GPAM Glycerol-3-phosphate acyltransferase 1, mitochondrial, Homo sapiens

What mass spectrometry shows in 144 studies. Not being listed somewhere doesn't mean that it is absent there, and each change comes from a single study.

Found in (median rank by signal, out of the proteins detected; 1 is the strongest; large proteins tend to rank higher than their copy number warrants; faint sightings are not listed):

  adipocytes  rank 340 of 3700 (2 studies, 240 to 440)
  visceral adipose tissue  rank 460 of 2400 (2 studies, 370 to 550)
  thoracic aorta  rank 840 of 6800 (1 study)
  lentoid bodies  rank 1000 of 8700 (1 study)
  cultured cancer cells  rank 1300 of 8300 (1 study)
  subcutaneous adipose tissue  rank 1000 of 3900 (3 studies, 730 to 1400)
  cultured adipocytes  rank 1300 of 6000 (1 study)
  liver spheroids  rank 1300 of 5900 (1 study)
  ovarian tumor  rank 1700 of 7300 (1 study)
  liver sinusoidal endothelial cells  rank 1600 of 6800 (1 study)
  SK-N-BE(2) cells (Homo sapiens with Human alphaherpesvirus 3)  rank 1500 of 5600 (1 study)
  SK-N-BE(2) cells  rank 1600 of 5600 (1 study)
  hepatocytes  rank 1400 of 3500 (7 studies, 800 to 2200)
  liver  rank 1700 of 4800 (16 studies, middle half 1400 to 2100)
  brown adipocytes  rank 1300 of 3100 (1 study)
  CuFi-5 cells  rank 1500 of 3700 (1 study)
  adrenal gland  rank 2200 of 6300 (3 studies, 1800 to 5200)
  breast  rank 2000 of 5000 (2 studies, 1500 to 2500)
  RCC4 cells  rank 2300 of 6300 (1 study)
  SKOV3-IP1 cells  rank 2500 of 6300 (1 study)
  RKO cells  rank 2400 of 5800 (2 studies, 2100 to 2700)
  hepatic stellate cells  rank 2600 of 6400 (1 study)
  hepatocyte spheroids  rank 1900 of 3400 (2 studies, 1800 to 2000)
  D283 Med cells  rank 3400 of 9600 (1 study)
  MEL202 R625G-DEG cells  rank 3100 of 7900 (1 study)
  OV231 cells  rank 3000 of 7200 (1 study)
  melanoma  rank 3100 of 7300 (1 study)
  primary hepatocytes  rank 2700 of 5400 (2 studies, 2500 to 2900)
  hCMEC/D3 cells  rank 2100 of 3200 (1 study)
  HepG2 cells  rank 3900 of 8400 (4 studies, 950 to 5800)
  U-87 MG cells  rank 3800 of 7900 (2 studies, 3500 to 4100)
  HaCaT cells  rank 4200 of 9000 (2 studies, 2200 to 6200)
  WaGa cells (Homo sapiens with Merkel cell polyomavirus)  rank 2900 of 4200 (1 study)
  PEO1 cells  rank 3500 of 6300 (1 study)
  proximal tubular epithelial cells  rank 3600 of 6400 (1 study)
  LNCaP cells  rank 4100 of 7700 (2 studies, 3700 to 4500)
  induced pluripotent stem cells  rank 4200 of 7800 (3 studies, 3000 to 5300)
  skeletal muscle  rank 3400 of 5100 (1 study)
  cultured breast cell line  rank 4000 of 6900 (1 study)
  OVCAR-3 cells  rank 4600 of 8700 (2 studies, 3000 to 6100)
  MDA-MB-231 cells  rank 4100 of 7000 (2 studies, 2000 to 6200)
  A549 cells (Homo sapiens with Influenza A virus)  rank 4600 of 8600 (1 study)
  HT-29 cells  rank 4300 of 7500 (1 study)
  dermal fibroblasts  rank 4300 of 7200 (2 studies, 3500 to 5200)
  A549 cells  rank 4600 of 8100 (4 studies, 1400 to 6500)
  GP2d cells  rank 4300 of 6700 (1 study)
  Huh7 cells (Homo sapiens with MERS coronavirus)  rank 4400 of 6900 (1 study)
  22Rv1 cells  rank 4600 of 7300 (1 study)
  PC-3 cells  rank 4600 of 7500 (3 studies, 2200 to 5900)
  fibroblasts  rank 4700 of 7600 (1 study)
  heart left ventricle  rank 4400 of 6800 (2 studies, 3500 to 5400)
  Huh7 cells (Homo sapiens with SARS coronavirus)  rank 4400 of 6500 (1 study)
  KYSE-270 cells  rank 5000 of 8300 (1 study)
  mesenchymal stem cells  rank 4300 of 6300 (1 study)
  NCI-H660 cells  rank 5300 of 9500 (1 study)
  BE(2)-C cells  rank 4700 of 7400 (1 study)
  U2OS cells  rank 5200 of 8700 (3 studies, 4500 to 6200)
  HEK293 cells  rank 4900 of 7700 (7 studies, 370 to 6100)
  valve interstitial cells  rank 4800 of 7600 (1 study)
  Huh7 cells  rank 4700 of 7200 (2 studies, 4500 to 5000)
  ARPE-19 cells  rank 5100 of 8300 (1 study)
  N/TERT-1 keratinocytes  rank 4700 of 6900 (1 study)
  Huh7 cells (Homo sapiens with Severe acute respiratory syndrome coronavirus 2)  rank 5000 of 7600 (1 study)
  T-REx-293 cells  rank 5500 of 8900 (1 study)
  HEK293T cells  rank 5500 of 8600 (5 studies, 2000 to 6400)
  SH-SY5Y cells  rank 5800 of 9500 (2 studies, 5600 to 6000)
  HCT116 cells  rank 5900 of 9600 (2 studies, 5100 to 6800)
  mammary xenograft tumor (Homo sapiens with Mus musculus)  rank 5500 of 8100 (1 study)
  HT-1080 cells  rank 5900 of 8900 (1 study)
  trophectoderm-like cells  rank 5900 of 8600 (1 study)
  SNU-C5 cells (Homo sapiens with Escherichia coli)  rank 6200 of 9100 (1 study)
  KCNR cells  rank 6100 of 8700 (1 study)
  1321N1 cells  rank 7000 of 11000 (1 study)
  LS180 cells  rank 7400 of 11000 (1 study)

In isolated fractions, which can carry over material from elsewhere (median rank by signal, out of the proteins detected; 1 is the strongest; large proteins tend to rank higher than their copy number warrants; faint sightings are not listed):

  adipocytes, extracellular vesicles  rank 220 of 920 (1 study)
  adipocytes, mitochondria  rank 350 of 2000 (1 study)
  SH-SY5Y cells, mitochondria  rank 670 of 3000 (1 study)
  liver, microsomes  rank 1100 of 3800 (1 study)

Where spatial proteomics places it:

  mitochondrion  U2OS cells, NCI-H1568 cells, NCI-H1975 cells, NCI-H2009 cells, NCI-H727 cells, Flp-In 293 cells, liver, HEK293 cells, SGBS adipocytes, iNeurons
  mitochondrial membrane  HCC827 cells, MCF7 cells, NCI-H322 cells, U251 cells

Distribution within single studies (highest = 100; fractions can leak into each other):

  HCC2157 cells 100, SUM185PE cells 62, MDA-MB-453 cells 57, MDA-MB-231 cells 56, down to HCC1937 cells 44
  adipocytes 100, white adipose tissue 53, stromal vascular fraction 30
  fractions of MDA-MB-231 cells: motile vesicles 100, blebbisomes 72, large extracellular vesicles 59, small extracellular vesicles 7

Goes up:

  rosiglitazone vs solvent control, in adipocytes differentiated in culture from stromal vascular fraction cells of human subcutaneous adipose tissue: 23-fold (n=7)
  embryoid body differentiation vs undifferentiated stem cells, in embryoid bodies differentiated from human HS980 embryonic stem cells vs human HS980 embryonic stem cells: 1.6-fold (n=3)
  indisulam (24 h) vs DMSO, in human HCT116 cells: 2.3-fold (n=6)
  MLN4924 (2 µM, 24 h) vs DMSO, in human HEK293T cells: 2.1-fold (n=3)
  Torin2 (24 h) vs DMSO, in human HMC3 microglial cells: 1.9-fold (n=3)
  10 mM FAC vs untreated, in human Huh7 hepatoma cells: 1.9-fold (n=4)
  day 1 vs day 0 of neuronal differentiation, in H9 human embryonic stem cells differentiating into induced neurons by NGN2 induction: 1.8-fold (n=2)
  day 2 vs day 0 of neuronal differentiation, in H9 human embryonic stem cells differentiating into induced neurons by NGN2 induction: 1.6-fold (n=2)
  day 4 vs day 0 of neuronal differentiation, in H9 human embryonic stem cells differentiating into induced neurons by NGN2 induction: 1.5-fold (n=2)
  day 6 vs day 0 of neuronal differentiation, in H9 human embryonic stem cells differentiating into induced neurons by NGN2 induction: 1.7-fold (n=2); this study has 2 more such comparisons
  passage 0 vs day 17 of differentiation, in human induced pluripotent stem cells differentiated into keratinocytes in culture: 1.9-fold (n=5)
  day 7 of neuronal differentiation vs undifferentiated iPSCs, in human KOLF2.1J iPSCs differentiated into neurons in culture: 3.9-fold (n=5)
  day 10 of neuronal differentiation vs undifferentiated iPSCs, in human KOLF2.1J iPSCs differentiated into neurons in culture: 2.6-fold (n=5)
  day 14 of neuronal differentiation vs undifferentiated iPSCs, in human KOLF2.1J iPSCs differentiated into neurons in culture: 3.2-fold (n=5)
  day 21 of neuronal differentiation vs undifferentiated iPSCs, in human KOLF2.1J iPSCs differentiated into neurons in culture: 3-fold (n=5)
  day 28 of neuronal differentiation vs undifferentiated iPSCs, in human KOLF2.1J iPSCs differentiated into neurons in culture: 2.5-fold (n=5)
  day 4 of differentiation vs day 0 iPSCs, in human Ff-I01 iPSCs differentiated into hepatocyte-like cells in 2D culture: 1.7-fold (n=2)
  day 7 of differentiation vs day 0 iPSCs, in human Ff-I01 iPSCs differentiated into hepatocyte-like cells in 2D culture: 2-fold (n=3)
  day 9 of differentiation vs day 0 iPSCs, in human Ff-I01 iPSCs differentiated into hepatocyte-like cells in 2D culture: 1.6-fold (n=3)
  day 11 of differentiation vs day 0 iPSCs, in human Ff-I01 iPSCs differentiated into hepatocyte-like cells in 2D culture: 1.9-fold (n=3); this study has 3 more such comparisons
  erdafitinib-resistant vs parental, in human JMSU1 bladder cancer cells: 1.5-fold (n=3)
  hepatocellular carcinoma vs intrahepatic cholangiocarcinoma on normal liver, in fresh-frozen tumour tissue from patients with liver or bile duct cancers: 7.7-fold (n=6)
  TGF-β1 (10 days) vs untreated, in human MCF10A cells: 1.9-fold (n=2)
  day 59 duct-like organoids vs day 13 pancreatic progenitors, in pancreatic cells differentiated in vitro from human embryonic stem cell line HUES8: 1.4-fold (n=3)
  day 8 vs day 0 of neuronal induction, 3D culture, in human ReNcell neural stem cells differentiated into neurons: 1.8-fold (n=2)
  day 18 vs day 0 of neuronal induction, 3D culture, in human ReNcell neural stem cells differentiated into neurons: 1.9-fold (n=2)
  CTCF degradation by IAA (48 h) vs untreated, in human SEM B-cell acute lymphoblastic leukemia cells carrying an auxin-inducible degron on CTCF: 1.6-fold (n=3)
  retinoic acid in 10% FBS for 6 days vs undifferentiated, in human SH-SY5Y neuroblastoma cells: 2.9-fold (n=3)
  temozolomide for 6 days vs untreated, in human U251 glioblastoma cells under continuous temozolomide treatment: 1.6-fold (n=5)
  temozolomide for 10 days vs untreated, in human U251 glioblastoma cells under continuous temozolomide treatment: 1.9-fold (n=5)
  temozolomide for 21 days vs untreated, in human U251 glioblastoma cells under continuous temozolomide treatment: 1.6-fold (n=5)
  TBXT-inhibiting DARPin D4 vs control DARPin E3_5, both with non-targeting sgRNA, in human UM-Chor1 chordoma cells expressing Cas9: 1.5-fold (n=3)

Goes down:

  triple-negative breast tumor vs matched adjacent non-tumor tissue, in surgically resected breast tissue from patients with triple-negative breast cancer: 9.4-fold (n=9)
  ancestral SARS-CoV-2 (3 days) vs UV-inactivated ancestral virus, in human Calu-3 lung adenocarcinoma cells: 2.3-fold (n=3)
  ancestral SARS-CoV-2 (3 days) vs not infected, in human Calu-3 lung adenocarcinoma cells: 1.8-fold (n=3)
  alpha variant SARS-CoV-2 (3 days) vs not infected, in human Calu-3 lung adenocarcinoma cells: 1.6-fold (n=3)
  COX6B1 knockout vs wild type, in human HEK293 cells: quantified only in Wild type (n=3)
  chronic heat stress 39 °C for 1 day vs 37 °C, Hsp90β knockout, in human HEK293T cells: 1.7-fold (n=3)
  DMAC1 knockout vs wild type, in human HEK293T cells: 3.4-fold (n=3)
  NDUFA8 knockout vs wild type, in human HEK293T cells: 1.7-fold (n=3)
  NDUFAF1 knockout vs wild type, in human HEK293T cells: 1.5-fold (n=3)
  NDUFAF4 knockout vs wild type, in human HEK293T cells: 2.5-fold (n=3)
  NDUFB3 knockout vs wild type, in human HEK293T cells: 2.6-fold (n=3)
  acetaminophen plus interleukin-6 vs interleukin-6 alone, in human HepG2 hepatoma cells: 3.7-fold (n=3)
  acetaminophen vs DMSO vehicle, in human HepG2 hepatoma cells: 4-fold (n=3)
  PHD2 and GSTP1 double knockout vs control, in human HT29 colorectal cancer cells: 1.7-fold (n=3)
  iPSC 201B7 vs parental dermal fibroblasts, in human induced pluripotent stem cells 201B7 vs human dermal fibroblasts HDF1388 in culture: 3.8-fold (n=3)
  day 17 of differentiation vs day 0, in human induced pluripotent stem cells differentiated into keratinocytes in culture: 2.3-fold (n=5)
  hepatocellular carcinoma tumor vs adjacent non-tumor tissue, in liver tissue from patients with hepatocellular carcinoma: 3.3-fold (n=124)
  lymphocyte-rich hepatocellular carcinoma vs adjacent normal tissue, in formalin-fixed paraffin-embedded liver tissue from patients with hepatocellular carcinoma: 2.7-fold (n=13)
  autoimmune hepatitis vs metabolic dysfunction-associated steatotic liver disease, in liver tissue of adults: 1.5-fold (n=15)
  compound T (48 h) vs DMSO, in human LNCaP cells: 1.6-fold (n=3)
  day 15 of differentiation vs day 0, wild type, in human LUHMES cells differentiated towards neurons in culture: 2.5-fold (n=3)
  DOT1L inhibitor plus EZH2 inhibitor vs DMSO, in human OCI-Ly8 diffuse large B cell lymphoma cells: 1.5-fold (n=4)
  compound T (48 h) vs DMSO, in human PC3 cells: 1.9-fold (n=3)
  10 µM TBBPA vs DMSO (8 days), in in vitro differentiated human SGBS adipocytes: 9.1-fold (n=4)
  10 µM TCBPA vs DMSO (8 days), in in vitro differentiated human SGBS adipocytes: 3.3-fold (n=4)
  500 nM decitabine vs untreated, in human SKOV3-IP1 ovarian cancer cells: 3.4-fold (n=3)

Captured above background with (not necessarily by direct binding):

  APEX2-ULK1 vs APEX2 alone, both with non-targeting siRNA, in APEX2 proximity-labelling streptavidin pull-downs from human HEK293 Flp-In T-REx cells: 6.6-fold (n=3)
  TOMM22-FLAG pull-down vs empty vector control, in anti-FLAG pull-downs from mitochondria of human HEK293T cells: quantified only in TOMM22-FLAG (n=3)
  TOMM22-FLAG pull-down vs empty vector pull-down, both after tBu-PhoX crosslinking, in anti-FLAG pull-downs from mitochondria of human HEK293T cells: quantified only in TOMM22-FLAG crosslinked (n=5)
  GFP-PRICKLE1 pull-down vs GFP alone, in anti-GFP pull-downs from human MDA-MB-231 breast cancer cells stably expressing GFP or GFP-PRICKLE1: quantified only in GFP-PRICKLE1 (n=2)

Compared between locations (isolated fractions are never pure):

  primary adipocytes vs stromal vascular fraction, in Homo sapiens: 3.3-fold higher (n=7)
  hepatic stellate cells vs hepatocytes, in Homo sapiens: 43-fold lower (n=3)
  MoVes vs small EVs, in extracellular vesicles from human MDA-MB-231 breast cancer cells: 14-fold higher (n=3)
  visceral vs subcutaneous adipose tissue, in Homo sapiens: 1.9-fold higher (n=32)
  whole adipose tissue vs stromal vascular fraction, in Homo sapiens: 1.9-fold higher (n=7)

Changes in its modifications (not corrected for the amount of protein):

  S685 phosphorylation (Q9HCL2): 2 µM rosiglitazone vs solvent control, in differentiated human SGBS adipocytes at day 12: 82-fold higher (n=4)
  S685 phosphorylation (Q9HCL2): differentiated adipocytes (solvent) vs preadipocytes, in differentiated human SGBS adipocytes at day 12 vs human SGBS preadipocytes: quantified only in solvent (n=4)
  S688 phosphorylation (Q9HCL2): 2 µM rosiglitazone vs solvent control, in differentiated human SGBS adipocytes at day 12: 43-fold higher (n=4)
  S695 phosphorylation (Q9HCL2): okadaic acid vs untreated, in human retinal pigment epithelial cells: 1.5-fold lower (n=3)
  S695 phosphorylation (Q9HCL2): DYRK1B-SFB overexpression (doxycycline, 36 h) vs DYRK1B control line, in human RPE1 epithelial cells: 1.6-fold higher (n=2)
  S695 phosphorylation (Q9HCL2): 2 µM rosiglitazone vs solvent control, in differentiated human SGBS adipocytes at day 12: 34-fold higher (n=4)